# Macaca fascicularis 14 kDa phosphohistidine phosphatase (PHPT1) [A0A2K5X692]

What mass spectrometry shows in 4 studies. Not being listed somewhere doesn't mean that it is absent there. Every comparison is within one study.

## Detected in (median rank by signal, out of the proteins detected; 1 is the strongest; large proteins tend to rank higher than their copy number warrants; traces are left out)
* cerebral cortex: no. 1100 of 5300 (1 study)
* spinal cord: no. 1300 of 5200 (1 study)
* sperm: no. 860 of 1500 (1 study)
* liver: no. 2400 of 4300 (1 study)

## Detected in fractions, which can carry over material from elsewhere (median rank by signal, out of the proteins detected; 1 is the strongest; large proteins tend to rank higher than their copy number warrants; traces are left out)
* cerebral cortex, synaptosomes: no. 1400 of 7900 (1 study)